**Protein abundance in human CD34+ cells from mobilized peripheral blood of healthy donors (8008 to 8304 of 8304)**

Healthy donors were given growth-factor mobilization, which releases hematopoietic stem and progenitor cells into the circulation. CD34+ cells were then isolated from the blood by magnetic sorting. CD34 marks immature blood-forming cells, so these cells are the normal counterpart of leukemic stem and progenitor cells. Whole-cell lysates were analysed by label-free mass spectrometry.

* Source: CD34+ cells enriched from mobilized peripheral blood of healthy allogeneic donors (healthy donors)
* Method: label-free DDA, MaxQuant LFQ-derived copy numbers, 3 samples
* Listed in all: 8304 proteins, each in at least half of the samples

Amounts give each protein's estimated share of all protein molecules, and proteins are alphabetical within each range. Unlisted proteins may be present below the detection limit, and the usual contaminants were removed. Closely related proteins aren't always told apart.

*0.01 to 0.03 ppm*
* ALDH1A3 – Retinaldehyde dehydrogenase 3 [P47895]
* ATXN1 – Ataxin-1 [P54253]
* BBS9 – Protein PTHB1 [Q3SYG4]
* BEND7 – BEN domain-containing protein 7 [Q8N7W2]
* BRF2 – Transcription factor IIIB 50 kDa subunit [Q9HAW0]
* COL12A1 – Collagen alpha-1(XII) chain [Q99715]
* DYNC2I1 – Cytoplasmic dynein 2 intermediate chain 1 [Q8WVS4]
* EIF2AK3 – Eukaryotic translation initiation factor 2-alpha kinase 3 [Q9NZJ5]
* EPG5 – Ectopic P granules protein 5 homolog [Q9HCE0]
* FADS3 – Fatty acid desaturase 3 [Q9Y5Q0]
* FANCA – Fanconi anemia group A protein [O15360]
* FOXP4 – Forkhead box protein P4 [Q8IVH2]
* GBA2 – Non-lysosomal glucosylceramidase [Q9HCG7]
* GOLGA8T – Golgin subfamily A member 8T [H3BQL2]
* HDAC9 – Histone deacetylase 9 [Q9UKV0]
* HLX – H2.0-like homeobox protein [Q14774]
* IGF1R – Insulin-like growth factor 1 receptor [P08069]
* IL27RA – Interleukin-27 receptor subunit alpha [Q6UWB1]
* LRRK2 – Leucine-rich repeat serine/threonine-protein kinase 2 [Q5S007]
* MAML3 – Mastermind-like protein 3 [Q96JK9]
* MLH3 – DNA mismatch repair protein Mlh3 [Q9UHC1]
* MUC1 – Mucin-1 [P15941]
* MYO15A – Unconventional myosin-XV [Q9UKN7]
* PLEKHG4 – Puratrophin-1 [Q58EX7]
* PRR14L – Protein PRR14L [Q5THK1]
* PRUNE2 – Protein prune homolog 2 [Q8WUY3]
* PTPN13 – Tyrosine-protein phosphatase non-receptor type 13 [Q12923]
* RAB11FIP5 – Rab11 family-interacting protein 5 [Q9BXF6]
* SEC14L1 – SEC14-like protein 1 [Q92503]
* SENP2 – Sentrin-specific protease 2 [Q9HC62]
* SLC18B1 – MFS-type transporter SLC18B1 [Q6NT16]
* SLC23A2 – Solute carrier family 23 member 2 [Q9UGH3]
* SLC39A8 – Metal cation symporter ZIP8 [Q9C0K1]
* SLC4A7 – Sodium bicarbonate cotransporter 3 [Q9Y6M7]
* SLC9A1 – Sodium/hydrogen exchanger 1 [P19634]
* STAT4 – Signal transducer and activator of transcription 4 [Q14765]
* TBC1D8 – TBC1 domain family member 8 [O95759]
* TCTN3 – Tectonic-3 [Q6NUS6]
* TGFBR1 – TGF-beta receptor type-1 [P36897]
* TMEM39B – Transmembrane protein 39B [Q9GZU3]
* TPBG – Trophoblast glycoprotein [Q13641]
* TRUB2 – Pseudouridylate synthase TRUB2, mitochondrial [O95900]
* TTK – Dual specificity protein kinase TTK [P33981]
* TXNDC11 – Thioredoxin domain-containing protein 11 [Q6PKC3]
* WDR76 – WD repeat-containing protein 76 [Q9H967]
* ZNF267 – Zinc finger protein 267 [Q14586]
* ZNF277 – Zinc finger protein 277 [Q9NRM2]
* ZNF710 – Zinc finger protein 710 [Q8N1W2]
* ZNF814 – Zinc finger protein 814 [B7Z6K7]
* ZNF888 – Zinc finger protein 888 [P0CJ79]

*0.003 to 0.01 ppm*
* ADD2 – Beta-adducin [P35612]
* ADGRE1 – Adhesion G protein-coupled receptor E1 [Q14246]
* ADGRG3 – Adhesion G protein-coupled receptor G3 [Q86Y34]
* ADGRV1 – Adhesion G-protein coupled receptor V1 [Q8WXG9]
* AGBL1 – Cytosolic carboxypeptidase 4 [Q96MI9]
* ALMS1 – Centrosome-associated protein ALMS1 [Q8TCU4]
* AMOT – Angiomotin [Q4VCS5]
* AMOTL1 – Angiomotin-like protein 1 [Q8IY63]
* APOL1 – Apolipoprotein L1 [O14791]
* ARAP2 – Arf-GAP with Rho-GAP domain, ANK repeat and PH domain-containing protein 2 [Q8WZ64]
* ARHGAP23 – Rho GTPase-activating protein 23 [Q9P227]
* ARHGAP31 – Rho GTPase-activating protein 31 [Q2M1Z3]
* ARHGAP32 – Rho GTPase-activating protein 32 [A7KAX9]
* ARHGEF12 – Rho guanine nucleotide exchange factor 12 [Q9NZN5]
* ARHGEF16 – Rho guanine nucleotide exchange factor 16 [Q5VV41]
* ARID5A – AT-rich interactive domain-containing protein 5A [Q03989]
* ARRDC2 – Arrestin domain-containing protein 2 [Q8TBH0]
* ASB1 – Ankyrin repeat and SOCS box protein 1 [Q9Y576]
* ATG14 – Beclin 1-associated autophagy-related key regulator [Q6ZNE5]
* ATG4A – Cysteine protease ATG4A [Q8WYN0]
* ATRN – Attractin [O75882]
* ATXN1L – Ataxin-1-like [P0C7T5]
* ATXN7 – Ataxin-7 [O15265]
* BICRAL – BRD4-interacting chromatin-remodeling complex-associated protein-like [Q6AI39]
* BRWD1 – Bromodomain and WD repeat-containing protein 1 [Q9NSI6]
* CACNA1B – Voltage-dependent N-type calcium channel subunit alpha-1B [Q00975]
* CACNB4 – Voltage-dependent L-type calcium channel subunit beta-4 [O00305]
* CASD1 – N-acetylneuraminate (7)9-O-acetyltransferase [Q96PB1]
* CASK – Peripheral plasma membrane protein CASK [O14936]
* CASP8AP2 – CASP8-associated protein 2 [Q9UKL3]
* CCHCR1 – Coiled-coil alpha-helical rod protein 1 [Q8TD31]
* CCPG1 – Cell cycle progression protein 1 [Q9ULG6]
* CDC42EP4 – Cdc42 effector protein 4 [Q9H3Q1]
* CDH2 – Cadherin-2 [P19022]
* CDT1 – DNA replication factor Cdt1 [Q9H211]
* CEACAM4 – Cell adhesion molecule CEACAM4 [O75871]
* CEP290 – Centrosomal protein of 290 kDa [O15078]
* CFAP57 – Cilia- and flagella-associated protein 57 [Q96MR6]
* CNNM1 – Metal transporter CNNM1 [Q9NRU3]
* COL24A1 – Collagen alpha-1(XXIV) chain [Q17RW2]
* COL4A1 – Collagen alpha-1(IV) chain [P02462]
* CPS1 – Carbamoyl-phosphate synthase [ammonia], mitochondrial [P31327]
* DCLK2 – Serine/threonine-protein kinase DCLK2 [Q8N568]
* DET1 – DET1 homolog [Q7L5Y6]
* DMTF1 – Cyclin-D-binding Myb-like transcription factor 1 [Q9Y222]
* DNAH10 – Dynein axonemal heavy chain 10 [Q8IVF4]
* DNAH3 – Dynein axonemal heavy chain 3 [Q8TD57]
* DNAH6 – Dynein axonemal heavy chain 6 [Q9C0G6]
* DNAH7 – Dynein axonemal heavy chain 7 [Q8WXX0]
* DZIP1 – Cilium assembly protein DZIP1 [Q86YF9]
* EDEM1 – ER degradation-enhancing alpha-mannosidase-like protein 1 [Q92611]
* ELAPOR2 – Endosome/lysosome-associated apoptosis and autophagy regulator family member 2 [A8MWY0]
* EPPK1 – Epiplakin [P58107]
* EVPL – Envoplakin [Q92817]
* EXD3 – Exonuclease mut-7 homolog [Q8N9H8]
* FANCB – Fanconi anemia group B protein [Q8NB91]
* FAR2 – Fatty acyl-CoA reductase 2 [Q96K12]
* FBXL4 – F-box/LRR-repeat protein 4 [Q9UKA2]
* FHIP1B – FHF complex subunit HOOK-interacting protein 1B [Q8N612]
* FLT3 – Receptor-type tyrosine-protein kinase FLT3 [P36888]
* FNDC3B – Fibronectin type III domain-containing protein 3B [Q53EP0]
* FOLH1 – Glutamate carboxypeptidase 2 [Q04609]
* FOXO4 – Forkhead box protein O4 [P98177]
* FRMD4B – FERM domain-containing protein 4B [Q9Y2L6]
* GALNT10 – Polypeptide N-acetylgalactosaminyltransferase 10 [Q86SR1]
* GALNT16 – Polypeptide N-acetylgalactosaminyltransferase 16 [Q8N428]
* GTF2IRD2B/GTF2IRD2 – General transcription factor II-I repeat domain-containing protein 2B [Q6EKJ0]
* ICE1 – Little elongation complex subunit 1 [Q9Y2F5]
* INSR – Insulin receptor [P06213]
* INVS – Inversin [Q9Y283]
* IQGAP3 – Ras GTPase-activating-like protein IQGAP3 [Q86VI3]
* IRS2 – Insulin receptor substrate 2 [Q9Y4H2]
* ITGA2 – Integrin alpha-2 [P17301]
* ITPKC – Inositol-trisphosphate 3-kinase C [Q96DU7]
* ITPRIPL1 – Inositol 1,4,5-trisphosphate receptor-interacting protein-like 1 [Q6GPH6]
* JMJD4 – 2-oxoglutarate and iron-dependent oxygenase JMJD4 [Q9H9V9]
* JPH4 – Junctophilin-4 [Q96JJ6]
* KDM4C – Lysine-specific demethylase 4C [Q9H3R0]
* KDM6B – Lysine-specific demethylase 6B [O15054]
* KIF3B – Kinesin-like protein KIF3B [O15066]
* KMT5B – Histone-lysine N-methyltransferase KMT5B [Q4FZB7]
* KRBA1 – Protein KRBA1 [A5PL33]
* LAMB2 – Laminin subunit beta-2 [P55268]
* LEPR – Leptin receptor [P48357]
* LILRA2 – Leukocyte immunoglobulin-like receptor subfamily A member 2 [Q8N149]
* LIMK1 – LIM domain kinase 1 [P53667]
* LIPT1 – Lipoyl amidotransferase LIPT1, mitochondrial [Q9Y234]
* LRRC75A – Leucine-rich repeat-containing protein 75A [Q8NAA5]
* LRRCC1 – Leucine-rich repeat and coiled-coil domain-containing protein 1 [Q9C099]
* MAP4K3 – Mitogen-activated protein kinase kinase kinase kinase 3 [Q8IVH8]
* MARCHF6 – E3 ubiquitin-protein ligase MARCHF6 [O60337]
* MARK1 – Serine/threonine-protein kinase MARK1 [Q9P0L2]
* MARK4 – MAP/microtubule affinity-regulating kinase 4 [Q96L34]
* MAST3 – Microtubule-associated serine/threonine-protein kinase 3 [O60307]
* MEGF9 – Multiple epidermal growth factor-like domains protein 9 [Q9H1U4]
* MEX3B – RNA-binding protein MEX3B [Q6ZN04]
* MGAM – Maltase-glucoamylase [O43451]
* MINK1 – Misshapen-like kinase 1 [Q8N4C8]
* MON1A – Vacuolar fusion protein MON1 homolog A [Q86VX9]
* MTF1 – Metal regulatory transcription factor 1 [Q14872]
* MUC19 – Mucin-19 [Q7Z5P9]
* MYBPC3 – Myosin-binding protein C, cardiac-type [Q14896]
* MYH15 – Myosin-15 [Q9Y2K3]
* MYH7B – Myosin-7B [A7E2Y1]
* MYPN – Myopalladin [Q86TC9]
* MYPOP – Myb-related transcription factor, partner of profilin [Q86VE0]
* MYT1L – Myelin transcription factor 1-like protein [Q9UL68]
* NCOA4 – Nuclear receptor coactivator 4 [Q13772]
* NDST2 – Bifunctional heparan sulfate N-deacetylase/N-sulfotransferase 2 [P52849]
* NEB – Nebulin [P20929]
* NEURL4 – Neuralized-like protein 4 [Q96JN8]
* NEXN – Nexilin [Q0ZGT2]
* NHSL3 – NHS-like protein 3 [Q9P206]
* NOS1AP – Carboxyl-terminal PDZ ligand of neuronal nitric oxide synthase protein [O75052]
* NOTCH1 – Neurogenic locus notch homolog protein 1 [P46531]
* NOTCH2 – Neurogenic locus notch homolog protein 2 [Q04721]
* NPIPB13/NPIPB5/NPIPB4/… – Nuclear pore complex-interacting protein family member B13 [A6NJU9]
* NRROS – Transforming growth factor beta activator LRRC33 [Q86YC3]
* PALB2 – Partner and localizer of BRCA2 [Q86YC2]
* PALS1 – Protein PALS1 [Q8N3R9]
* PDE7A – High affinity 3',5'-cyclic-AMP phosphodiesterase 7A [Q13946]
* PEDS1 – Plasmanylethanolamine desaturase 1 [A5PLL7]
* PIK3R5 – Phosphoinositide 3-kinase regulatory subunit 5 [Q8WYR1]
* PJA1 – E3 ubiquitin-protein ligase Praja-1 [Q8NG27]
* PKHD1L1 – Fibrocystin-L [Q86WI1]
* PKMYT1 – Membrane-associated tyrosine- and threonine-specific cdc2-inhibitory kinase [Q99640]
* PKP4 – Plakophilin-4 [Q99569]
* POLK – DNA polymerase kappa [Q9UBT6]
* POLQ – DNA polymerase theta [O75417]
* PRDM2 – PR domain zinc finger protein 2 [Q13029]
* PROSER3 – Proline and serine-rich protein 3 [Q2NL68]
* RECQL4 – ATP-dependent DNA helicase Q4 [O94761]
* REXO5 – RNA exonuclease 5 [Q96IC2]
* RGPD1/RGPD2 – RANBP2-like and GRIP domain-containing protein 1 [P0DJD0]
* RGS12 – Regulator of G-protein signaling 12 [O14924]
* RIT1 – GTP-binding protein Rit1 [Q92963]
* RLIM – E3 ubiquitin-protein ligase RLIM [Q9NVW2]
* RUBCN – Run domain Beclin-1-interacting and cysteine-rich domain-containing protein [Q92622]
* RUNDC1 – RUN domain-containing protein 1 [Q96C34]
* RYR1 – Ryanodine receptor 1 [P21817]
* SALL2 – Sal-like protein 2 [Q9Y467]
* SBNO2 – Protein strawberry notch homolog 2 [Q9Y2G9]
* SCLT1 – Sodium channel and clathrin linker 1 [Q96NL6]
* SCN11A – Sodium channel protein type 11 subunit alpha [Q9UI33]
* SEC31B – Protein transport protein Sec31B [Q9NQW1]
* SECISBP2L – Selenocysteine insertion sequence-binding protein 2-like [Q93073]
* SERPINA4 – Kallistatin [P29622]
* SERPIND1 – Heparin cofactor 2 [P05546]
* SETD5 – Histone-lysine N-methyltransferase SETD5 [Q9C0A6]
* SFMBT2 – Scm-like with four MBT domains protein 2 [Q5VUG0]
* SH3PXD2A – SH3 and PX domain-containing protein 2A [Q5TCZ1]
* SHQ1 – Protein SHQ1 homolog [Q6PI26]
* SIPA1L1 – Signal-induced proliferation-associated 1-like protein 1 [O43166]
* SLC10A7 – Sodium/bile acid cotransporter 7 [Q0GE19]
* SLC2A13 – Proton myo-inositol cotransporter [Q96QE2]
* SLC36A4 – Neutral amino acid uniporter 4 [Q6YBV0]
* SLC41A1 – Solute carrier family 41 member 1 [Q8IVJ1]
* SLC8A3 – Sodium/calcium exchanger 3 [P57103]
* SLF2 – SMC5-SMC6 complex localization factor protein 2 [Q8IX21]
* SLX4 – Structure-specific endonuclease subunit SLX4 [Q8IY92]
* SMYD2 – N-lysine methyltransferase SMYD2 [Q9NRG4]
* SNX14 – Sorting nexin-14 [Q9Y5W7]
* SPAG1 – Sperm-associated antigen 1 [Q07617]
* SQLE – Squalene monooxygenase [Q14534]
* SSH1 – Protein phosphatase Slingshot homolog 1 [Q8WYL5]
* STK36 – Serine/threonine-protein kinase 36 [Q9NRP7]
* SUSD1 – Sushi domain-containing protein 1 [Q6UWL2]
* TADA2A – Transcriptional adapter 2-alpha [O75478]
* TAX1BP1 – Tax1-binding protein 1 [Q86VP1]
* TBC1D14 – TBC1 domain family member 14 [Q9P2M4]
* TCF7L2 – Transcription factor 7-like 2 [Q9NQB0]
* TEKT3 – Tektin-3 [Q9BXF9]
* TG – Thyroglobulin [P01266]
* TIAM1 – Rho guanine nucleotide exchange factor TIAM1 [Q13009]
* TMC5 – Transmembrane channel-like protein 5 [Q6UXY8]
* TMC8 – Transmembrane channel-like protein 8 [Q8IU68]
* TMCC3 – Transmembrane and coiled-coil domain protein 3 [Q9ULS5]
* TNRC18 – Trinucleotide repeat-containing gene 18 protein [O15417]
* TPCN1 – Two pore channel protein 1 [Q9ULQ1]
* TRAF3IP2 – E3 ubiquitin ligase TRAF3IP2 [O43734]
* TRAF7 – E3 ubiquitin-protein ligase TRAF7 [Q6Q0C0]
* TTC3 – E3 ubiquitin-protein ligase TTC3 [P53804]
* TTN – Titin [Q8WZ42]
* UGT2A1 – UDP-glucuronosyltransferase 2A1 [Q9Y4X1]
* URGCP – Up-regulator of cell proliferation [Q8TCY9]
* USH2A – Usherin [O75445]
* USP20 – Ubiquitin carboxyl-terminal hydrolase 20 [Q9Y2K6]
* USP33 – Ubiquitin carboxyl-terminal hydrolase 33 [Q8TEY7]
* VPS13B – Intermembrane lipid transfer protein VPS13B [Q7Z7G8]
* WDR62 – WD repeat-containing protein 62 [O43379]
* XPR1 – Solute carrier family 53 member 1 [Q9UBH6]
* ZBTB38 – Zinc finger and BTB domain-containing protein 38 [Q8NAP3]
* ZBTB46 – Zinc finger and BTB domain-containing protein 46 [Q86UZ6]
* ZBTB8A – Zinc finger and BTB domain-containing protein 8A [Q96BR9]
* ZNF320 – Zinc finger protein 320 [A2RRD8]
* ZNF33A – Zinc finger protein 33A [Q06730]
* ZNF354A – Zinc finger protein 354A [O60765]
* ZNF420 – Zinc finger protein 420 [Q8TAQ5]
* ZNF430 – Zinc finger protein 430 [Q9H8G1]
* ZNF462 – Zinc finger protein 462 [Q96JM2]
* ZNF496 – Zinc finger protein 496 [Q96IT1]
* ZNF615 – Zinc finger protein 615 [Q8N8J6]
* ZNF764 – Zinc finger protein 764 [Q96H86]
* ZNF808 – Zinc finger protein 808 [Q8N4W9]
* ZNF845 – Zinc finger protein 845 [Q96IR2]
* ZSCAN5A – Zinc finger and SCAN domain-containing protein 5A [Q9BUG6]

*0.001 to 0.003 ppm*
* APC – Adenomatous polyposis coli protein [P25054]
* AREL1 – Apoptosis-resistant E3 ubiquitin protein ligase 1 [O15033]
* ARHGAP21 – Rho GTPase-activating protein 21 [Q5T5U3]
* ARID5B – AT-rich interactive domain-containing protein 5B [Q14865]
* BTN2A1 – Butyrophilin subfamily 2 member A1 [Q7KYR7]
* DOP1A – Protein DOP1A [Q5JWR5]
* GLCE – D-glucuronyl C5-epimerase [O94923]
* HMCN2 – Hemicentin-2 [Q8NDA2]
* KIZ – Centrosomal protein kizuna [Q2M2Z5]
* MEGF8 – Multiple epidermal growth factor-like domains protein 8 [Q7Z7M0]
* MYO10 – Unconventional myosin-X [Q9HD67]
* NBR1 – Next to BRCA1 gene 1 protein [Q14596]
* NDST1 – Bifunctional heparan sulfate N-deacetylase/N-sulfotransferase 1 [P52848]
* NEK8 – Serine/threonine-protein kinase Nek8 [Q86SG6]
* NLRC5 – Protein NLRC5 [Q86WI3]
* NLRP3 – NACHT, LRR and PYD domains-containing protein 3 [Q96P20]
* PCNX3 – Pecanex-like protein 3 [Q9H6A9]
* PNPLA7 – Patatin-like phospholipase domain-containing protein 7 [Q6ZV29]
* PTPRD – Receptor-type tyrosine-protein phosphatase delta [P23468]
* PTPRO – Receptor-type tyrosine-protein phosphatase O [Q16827]
* PXDN – Peroxidasin homolog [Q92626]
* SGO2 – Shugoshin 2 [Q562F6]
* SPAG5 – Sperm-associated antigen 5 [Q96R06]
* TAF4B – Transcription initiation factor TFIID subunit 4B [Q92750]
* TLR6 – Toll-like receptor 6 [Q9Y2C9]
* TNRC6C – Trinucleotide repeat-containing gene 6C protein [Q9HCJ0]
* TRPC4AP – Short transient receptor potential channel 4-associated protein [Q8TEL6]
* TTC12 – Tetratricopeptide repeat protein 12 [Q9H892]
* VANGL1 – Vang-like protein 1 [Q8TAA9]
* WDFY3 – WD repeat and FYVE domain-containing protein 3 [Q8IZQ1]
* ZC3H12C – Probable ribonuclease ZC3H12C [Q9C0D7]
* ZFHX3 – Zinc finger homeobox protein 3 [Q15911]
* ZNF836 – Zinc finger protein 836 [Q6ZNA1]
* ZSCAN29 – Zinc finger and SCAN domain-containing protein 29 [Q8IWY8]

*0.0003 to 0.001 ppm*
* ANKRD12 – Ankyrin repeat domain-containing protein 12 [Q6UB98]
* BLTP1 – Bridge-like lipid transfer protein family member 1 [Q2LD37]
* C2CD3 – C2 domain-containing protein 3 [Q4AC94]
* CPLANE1 – Ciliogenesis and planar polarity effector 1 [Q9H799]
* HSPG2 – Basement membrane-specific heparan sulfate proteoglycan core protein [P98160]
* ZFHX2 – Zinc finger homeobox protein 2 [Q9C0A1]
* ZNF518A – Zinc finger protein 518A [Q6AHZ1]